**arnC – Undecaprenyl-phosphate 4-deoxy-4-formamido-L-arabinose transferase in Proteus mirabilis [B4ETL6]**

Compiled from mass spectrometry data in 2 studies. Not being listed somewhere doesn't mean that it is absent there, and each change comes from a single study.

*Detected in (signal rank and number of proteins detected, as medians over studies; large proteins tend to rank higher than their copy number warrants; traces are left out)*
- cultured cells [#430 of 1700 (1 study)]
- biofilm (Proteus mirabilis with Escherichia coli) [#1200 of 5300 (1 study)]
- biofilm (Proteus mirabilis with Enterococcus faecalis) [#1200 of 5000 (1 study)]
- biofilm (Proteus mirabilis with Escherichia coli with Enterococcus faecalis) [#1500 of 5700 (1 study)]